Title: Serhl, Serine hydrolase-like protein, Mus musculus

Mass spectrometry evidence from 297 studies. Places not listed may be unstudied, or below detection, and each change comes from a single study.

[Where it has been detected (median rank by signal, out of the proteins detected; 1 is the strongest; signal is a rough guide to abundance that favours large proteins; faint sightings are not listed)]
cardiomyocytes	rank 720 of 3900 (2 studies, 640 to 790)
intestinal epithelial cells	rank 1200 of 7300 (1 study)
colon epithelial cells	rank 1100 of 5800 (4 studies, 670 to 1800)
kidney tubules	rank 1100 of 6100 (2 studies, 1100 to 1200)
MIN6 cells	rank 1400 of 8300 (1 study)
skeletal muscle fibers	rank 710 of 1800 (1 study)
left ventricle	rank 1200 of 4800 (5 studies, 840 to 1500)
adipose tissue	rank 1500 of 6500 (1 study)
small intestine epithelium	rank 1200 of 4200 (2 studies, 860 to 1500)
sciatic nerve	rank 1500 of 6400 (5 studies, 500 to 2600)
brown adipose tissue	rank 1200 of 4300 (11 studies, middle half 950 to 1300)
cortical thymic epithelial cells	rank 1100 of 2900 (1 study)
right ventricle	rank 1400 of 4900 (3 studies, 870 to 1400)
colon epithelium (Mus musculus with Citrobacter rodentium)	rank 1600 of 6300 (1 study)
left atrium	rank 1500 of 5300 (2 studies, 870 to 2100)
distal colon	rank 1600 of 6000 (1 study)
colon (Mus musculus with Citrobacter rodentium)	rank 1400 of 4700 (1 study)
paw skin	rank 1800 of 6900 (2 studies, 1600 to 1900)
proximal colon	rank 1700 of 5900 (1 study)
right atrium	rank 1700 of 5500 (2 studies, 1100 to 2200)
gastric epithelial cells	rank 1500 of 4400 (1 study)
heart	rank 1400 of 3800 (30 studies, middle half 990 to 1600)
γδT17 cells	rank 1800 of 6100 (1 study)
ileum	rank 1800 of 6100 (1 study)
subcutaneous adipose tissue	rank 2200 of 8700 (1 study)
heart infarct border zone	rank 1300 of 2900 (1 study)
kidney	rank 1700 of 5100 (24 studies, middle half 1400 to 2300)
heart left ventricle	rank 1600 of 4200 (5 studies, 970 to 2700)
soleus muscle	rank 1800 of 4800 (5 studies, 1100 to 1800)
jejunum	rank 2100 of 6700 (2 studies, 1700 to 2600)
kidney cortex	rank 1100 of 1700 (1 study)
tendon	rank 1300 of 2300 (1 study)
B16-F10 cells	rank 2400 of 7400 (1 study)
hematopoietic progenitor cells	rank 2300 of 6600 (1 study)
cecum	rank 1900 of 4200 (1 study)
spinal cord stem cell cultures	rank 2600 of 7700 (1 study)
visceral adipose tissue	rank 2800 of 8700 (1 study)
NCU10K cells	rank 1800 of 3600 (1 study)
mIMCD3 cells	rank 2200 of 5400 (1 study)
small intestine	rank 2600 of 6900 (1 study)
astrocytes	rank 2600 of 6800 (2 studies, 2100 to 3100)
Y1 cells	rank 1800 of 3400 (1 study)
colon	rank 2100 of 4400 (8 studies, middle half 1800 to 2700)
lung fibroblasts	rank 2700 of 7100 (1 study)
BV-2 cells	rank 2700 of 7100 (2 studies, 2400 to 3000)
dorsal root ganglion	rank 2900 of 7900 (3 studies, 2200 to 4100)
diaphragm	rank 2600 of 6100 (1 study)
large intestine	rank 2800 of 7300 (1 study)
gonadal white adipocytes	rank 3000 of 7600 (1 study)
gonadal adipose tissue	rank 2800 of 6400 (1 study)
fibroblasts	rank 2800 of 6400 (2 studies, 2600 to 2900)
rectus femoris muscle	rank 1800 of 2700 (1 study)
skeletal muscle	rank 2200 of 3800 (8 studies, middle half 2000 to 2600)
hepatocytes	rank 2900 of 6600 (3 studies, 1200 to 3900)
B16 cells	rank 2700 of 5600 (1 study)
tibialis anterior muscle	rank 2000 of 3000 (1 study)
glomerulus	rank 2300 of 4100 (2 studies, 1900 to 2800)
thoracic aorta	rank 3300 of 7900 (1 study)
liver	rank 2800 of 5700 (51 studies, middle half 2300 to 3300)
intestinal crypts	rank 2300 of 3800 (2 studies, 2200 to 2400)
brain endothelial cells	rank 2800 of 5500 (3 studies, 1800 to 2900)
C2C12 myotubes	rank 2800 of 5400 (2 studies, 2400 to 3200)
gastrocnemius muscle	rank 2500 of 4300 (2 studies, 2100 to 3000)
skin	rank 2800 of 5100 (2 studies, 1200 to 4300)
testis	rank 3700 of 8400 (3 studies, 3600 to 5700)
hepatoma cells	rank 3700 of 8600 (1 study)
forebrain	rank 3500 of 7600 (1 study)
intestine	rank 3600 of 7800 (2 studies, 2300 to 4900)
podocytes	rank 3600 of 7400 (1 study)
B cells	rank 3600 of 7500 (1 study)
cancer-associated fibroblasts	rank 3100 of 5500 (1 study)
GT1-7 cells	rank 2700 of 4200 (1 study)
lung tumor	rank 3100 of 5500 (1 study)
immortalized macrophages	rank 3000 of 4900 (1 study)
glomeruli	rank 4200 of 9700 (1 study)
cortex	rank 3500 of 6700 (1 study)
stomach	rank 3800 of 7700 (3 studies, 3400 to 4600)
kidney glomerulus	rank 4100 of 8800 (1 study)
spinal cord macrophages	rank 4000 of 8400 (1 study)
epididymal white adipose tissue	rank 3200 of 5500 (4 studies, 2200 to 3600)
thymus	rank 3900 of 7900 (2 studies)
T cells	rank 3800 of 7400 (1 study)
C2C12 cells	rank 3800 of 7200 (1 study)
cortical cultures	rank 2900 of 4200 (1 study)
ovary	rank 3800 of 6900 (2 studies, 3000 to 4600)
Paneth cells	rank 3100 of 4600 (1 study)
lymph node T cells	rank 3900 of 7000 (1 study)
blood progenitor cells	rank 4200 of 8300 (1 study)
MutuDC cells	rank 3700 of 6400 (1 study)
AML cells	rank 3500 of 5600 (1 study)
Ba/F3 cells	rank 3400 of 5300 (2 studies, 2900 to 3900)
NIH-3T3 cells	rank 3300 of 4900 (3 studies, 2900 to 4400)
brain	rank 4600 of 9400 (3 studies, 4300 to 5200)
embryonic fibroblasts	rank 4100 of 7300 (8 studies, middle half 3700 to 4400)
preosteoclasts	rank 3600 of 5600 (1 study)
immortalized bone marrow-derived macrophages	rank 3800 of 6300 (1 study)
CD8+ T cells	rank 4200 of 7700 (5 studies, 1800 to 4900)
calvarial osteoblasts	rank 3300 of 4800 (1 study)
subcutaneous white adipose tissue	rank 3800 of 6100 (3 studies, 2300 to 4100)
lung	rank 4400 of 8400 (5 studies, 3500 to 5000)
pericytes	rank 3400 of 5000 (1 study)
cultured microglia	rank 4100 of 7000 (1 study)
Th17 cells	rank 3800 of 6000 (1 study)
tenocytes	rank 3900 of 6200 (1 study)
microglia	rank 4100 of 7000 (5 studies, 2200 to 4500)
NSC-34 cells	rank 3900 of 6300 (1 study)
Hepa 1-6 cells	rank 4400 of 7800 (1 study)
RAW264.7 cells	rank 3800 of 5700 (2 studies, 3400 to 4100)
bEnd.3 cells	rank 3700 of 5600 (1 study)
Neuro-2a cells	rank 4300 of 7200 (2 studies, 3500 to 5100)
cardiac outflow tract	rank 4000 of 6200 (1 study)
N9 microglia	rank 4100 of 6300 (1 study)
J774A.1 cells	rank 4000 of 5900 (1 study)
IMG microglial cells	rank 4600 of 7700 (2 studies, 4300 to 4800)
bone marrow	rank 4600 of 7600 (2 studies, 3900 to 5200)
small cell lung cancer cells	rank 4000 of 5700 (1 study)
CD4+ T cells	rank 4300 of 6600 (4 studies, 3100 to 4700)
spleen	rank 4900 of 8300 (3 studies, 4100 to 5100)
hippocampal neurons	rank 4600 of 7300 (2 studies, 4000 to 5100)
cortical astrocytes	rank 4300 of 6500 (1 study)
Th2 cells	rank 4700 of 7200 (2 studies, 4400 to 4900)
liver sinusoidal endothelial cells	rank 4500 of 6500 (1 study)
cytotoxic T cells	rank 4500 of 6700 (2 studies, 4500 to 4600)
bone marrow-derived macrophages	rank 4400 of 6300 (5 studies, 2200 to 5100)
pancreas	rank 5300 of 7900 (1 study)
thalamus	rank 5600 of 8800 (1 study)

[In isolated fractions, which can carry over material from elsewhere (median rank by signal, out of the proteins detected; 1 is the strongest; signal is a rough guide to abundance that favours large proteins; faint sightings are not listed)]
brown adipocytes, mitochondria	rank 410 of 3200 (1 study)
brown adipose tissue, mitochondria	rank 580 of 4300 (1 study)
heart, mitochondria	rank 420 of 1500 (4 studies, 380 to 690)
bone marrow, membranes	rank 1300 of 8500 (1 study)
kidney, nuclear extract	rank 1200 of 7200 (1 study)
liver, nuclear extract	rank 1900 of 6500 (1 study)

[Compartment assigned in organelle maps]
plasma membrane	liver

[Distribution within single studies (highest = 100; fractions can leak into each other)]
left ventricle 100, right ventricle 69, left atrium 37, right atrium 34
kidney 100, lung 1, thymus 1, spleen 1
BV-2 cells 100, cultured microglia 39, microglia 36
kidney 100, liver 66, brain 43
heart 100, skeletal muscle 62, kidney 52, gonadal adipose tissue 47, down to brain 11
sciatic nerve 100, paw skin 96, dorsal root ganglion 32, dorsal spinal cord 19
fractions of 4T1 cells: motile vesicles 100, 2800 g pellet 71, blebbisomes 33, large extracellular vesicles 16, down to small extracellular vesicles 9

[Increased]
anti-CD40 + IL-4 (40 h) vs naive, in B cells purified from lymph nodes of adult C57BL/6 mice: 1.5-fold (n=3)
anti-IgM (40 h) vs naive, in B cells purified from lymph nodes of adult C57BL/6 mice: 1.7-fold (n=3)
anti-IgM + anti-CD40 + IL-4 (40 h) vs naive, in B cells purified from lymph nodes of adult C57BL/6 mice: 1.5-fold (n=3)
anti-IgM + IL-4 (40 h) vs naive, in B cells purified from lymph nodes of adult C57BL/6 mice: 1.5-fold (n=3)
voluntary wheel running vs sedentary, male mice at ZT4, in biceps femoris muscle of young mice: 2.1-fold (n=3)
voluntary wheel running vs sedentary, female mice at ZT4, in biceps femoris muscle of young mice: 2.5-fold (n=3)
CPT1 inhibitor vs none, both under mTOR inhibitor for 2 days, in single pre-implantation mouse embryos: 1.5-fold (n=5)
CPT1 inhibitor vs none, both under mTOR inhibitor for 5 days, in single pre-implantation mouse embryos: 2.6-fold (n=4)
FOXK1 overexpression vs empty vector, both activated with CD3/CD28 for 48 h, in primary CD4+ T cells from mice transduced with a Foxk1 vector vs primary CD4+ T cells from mice transduced with an empty vector: 1.6-fold (n=4)
CD3/CD28 stimulation for 48 h vs not stimulated, Foxk1 knockout, in CD8+ T cells from wild-type mice: 1.6-fold (n=4)
COX10 knockout vs wild type, in gastrocnemius muscle of adult male mice: 2.9-fold (n=3)
Ssbp1 knockout vs control, in ultrapure mitochondria isolated from hearts of 17-week-old mice: 1.5-fold (n=5)
Polrmt knockout vs control, in Percoll-purified mitochondria from hearts of mice: 1.7-fold (n=9)
Tfam knockout vs control, in Percoll-purified mitochondria from hearts of mice: 2.3-fold (n=2)
Mterf4 knockout vs control, in Percoll-purified mitochondria from hearts of mice: 2.6-fold (n=4)
Lrpprc knockout vs control, in Percoll-purified mitochondria from hearts of mice: 1.9-fold (n=3)
differentiated enterocyte-like state (Wnt inhibition with IWP-2) vs crypt-like state (Wnt stimulation with CHIR99021), in mini-gut organoids grown from mouse Lgr5+ intestinal stem cells in Matrigel: 1.6-fold (n=3)
differentiated (Wnt inhibition, IWP-2) vs crypt-like (Wnt stimulation, CHIR99021), in mini-gut organoids grown in Matrigel from mouse Lgr5+ intestinal stem cells: 1.7-fold (n=3)
4 weeks vs 1 week of age, in kidney of C57BL/6J mice: 1.9-fold (n=10)
IMT vs vehicle, both on a high-fat diet, in liver tissue of adult male C57BL/6N mice on a high-fat diet: 1.6-fold (n=3)
liver-specific Lonp1 knockout vs wild type, in liver of mice: 1.7-fold (n=3)
32 °C vs 37 °C, both in 350 mOsm/l medium, in quiescent primary lung fibroblasts from mice, grown to confluence in culture: 1.6-fold (n=2)
LPS (100 ng/ml, 24 h) vs untrained, in macrophages differentiated in culture from mouse Hoxb8 progenitors with M-CSF: 1.6-fold (n=4)
overfeeding-induced obesity vs ad libitum obesity, in conditioned medium from ex vivo cultured perigonadal adipose tissue of adult male C57BL/6J mice: 2.1-fold (n=5)
voluntary wheel running vs sedentary, female mice at ZT16, in quadriceps muscle of young mice: 1.6-fold (n=3)
cold (5 °C) vs thermoneutral (30 °C), 3 weeks, in subcutaneous white adipose tissue of male C57BL/6J mice: 3.3-fold (n=5)

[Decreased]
cold (6 °C) for 7 days vs thermoneutrality (30 °C), in crude mitochondrial fraction from brown adipose tissue of adult mice: 2.1-fold (n=3)
high-fat diet vs normal chow diet, in interscapular brown adipose tissue of mice: 1.6-fold (n=4)
day 3 vs day 0 of reprogramming, CYLD-deficient, in mouse embryonic fibroblasts and early iPSC colonies during reprogramming with Yamanaka factors: 2.6-fold (n=3)
4 weeks high-fat diet then 4 weeks chow vs 8 weeks regular chow, in epididymal visceral white adipose tissue of mice: quantified only in chow 8 wk (n=5)
medium from Atg7 knockout adipocytes vs medium from wild type adipocytes, both on high-fat diet, in medium conditioned for 24 h by gonadal white adipose tissue adipocytes from high-fat-diet-fed mice: 1.7-fold (n=4)
extracellular Kdo2-lipid A (1 ng/mL, 24 h) vs untreated, in immortalized bone-marrow-derived macrophages from mice: quantified only in Untreated (n=3)
high-fat diet-induced obesity vs chow-fed control, in inguinal white adipose tissue of adult male C57BL/6J mice: 1.7-fold (n=5)
unilateral ureteral obstruction vs sham operation, in kidney of adult mice: quantified only in Sham (n=5)
hepatocyte Tsc1 knockout vs wild type, in livers of adult female mice after 24 h fasting: 1.3-fold (n=4)
hepatocyte Tsc1 knockout with RagA GTP vs wild type, in livers of adult female mice after 24 h fasting: 1.5-fold (n=4)
450 mOsm/l medium vs 350 mOsm/l control, both at 37 °C, in quiescent primary lung fibroblasts from mice, grown to confluence in culture: 1.4-fold (n=2)
IgE and IL-4 vs untreated, in cultured primary mouse mast cells: 1.6-fold (n=4)
low arginine vs normal arginine medium, both with DMSO, in mouse MBEC4 brain microvascular endothelial cells: 2.1-fold (n=3)
low arginine vs normal arginine medium, both with GCN2iB, in mouse MBEC4 brain microvascular endothelial cells: 1.6-fold (n=3)
Pkp2 conditional knockout vs control, in right ventricle of mice: 1.3-fold (n=5)
14-week-old vs 4-week-old females, in sciatic nerve of C57BL/6J mice: 2.2-fold (n=3)
spared nerve injury vs sham surgery, 14 days after, in sciatic nerve of 4-week-old male mice: 1.6-fold (n=6)

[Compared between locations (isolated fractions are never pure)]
MoVes vs small EVs, in extracellular vesicles from mouse 4T1 breast cancer cells: 13-fold higher (n=3)
MoVes vs large EVs, in extracellular vesicles from mouse 4T1 breast cancer cells: 5.2-fold higher (n=3)
dorsal spinal cord vs dorsal root ganglia, in Mus musculus: 1.7-fold lower (n=6)
kidney vs brain, in Mus musculus: 2.3-fold higher (n=2)
kidney vs liver, ZT4, in Mus musculus nuclear extract: 2.2-fold higher (n=3)
kidney vs liver, ZT7, in Mus musculus nuclear extract: 2.8-fold higher (n=3)
kidney vs liver, ZT10, in Mus musculus nuclear extract: 2.4-fold higher (n=3)
left atrium vs left ventricle, in heart tissue of mice: 2.7-fold lower (n=3)
liver vs brain, in Mus musculus: 1.5-fold higher (n=2)
lung vs kidney, in Mus musculus: 81-fold lower (n=3)
lung vs liver, ZT7, in Mus musculus nuclear extract: 1.7-fold lower (n=3)
lung vs liver, ZT10, in Mus musculus nuclear extract: 2.7-fold lower (n=3)
right atrium vs right ventricle, in heart tissue of mice: 2-fold lower (n=3)
epithelial cell-enriched fraction vs whole jejunum tissue, in Mus musculus: 2.2-fold higher (n=9)

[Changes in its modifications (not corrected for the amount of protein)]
S166 phosphorylation (Q9EPB5): TNF vs untreated, both unstimulated, in mouse 3T3-L1 adipocytes differentiated in culture: 2.4-fold lower (n=4)
S210 phosphorylation (Q9EPB5): 450 mOsm/l medium vs 350 mOsm/l control, both at 37 °C, in quiescent primary lung fibroblasts from mice, grown to confluence in culture: 1.6-fold lower (n=2)
S210 phosphorylation (Q9EPB5): 32 °C vs 37 °C, both in 350 mOsm/l medium, in quiescent primary lung fibroblasts from mice, grown to confluence in culture: 3.3-fold higher (n=2)